PLEOSDRAFT_22569, Peptide hydrolase in Pleurotus ostreatus

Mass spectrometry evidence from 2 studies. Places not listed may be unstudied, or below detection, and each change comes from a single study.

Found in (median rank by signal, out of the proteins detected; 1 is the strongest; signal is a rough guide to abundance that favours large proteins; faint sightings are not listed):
- cultured cells	no. 280 of 3500 (2 studies, 180 to 380)

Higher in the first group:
- xylose only vs glucose only as carbon source — Pleurotus ostreatus mycelium grown in submerged culture — 3.3x (n=2)

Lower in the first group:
- 30% glucose/70% xylose vs glucose only as carbon source — Pleurotus ostreatus mycelium grown in submerged culture — 4.9x (n=2)